Serine/threonine-protein phosphatase (ppp1cab) in Danio rerio

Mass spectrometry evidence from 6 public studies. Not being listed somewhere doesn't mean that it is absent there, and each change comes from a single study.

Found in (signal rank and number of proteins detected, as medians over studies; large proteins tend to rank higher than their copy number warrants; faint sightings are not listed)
• endothelial cells — no. 470 of 2000 (1 study)
• embryo — no. 490 of 1500 (1 study)
• larval trunk — no. 1700 of 5700 (1 study)
• PAC2 cells — no. 2400 of 6400 (1 study)
• ventricle — no. 2900 of 5000 (1 study)
• atrium — no. 3100 of 5300 (1 study)
• liver — no. 3200 of 5200 (1 study)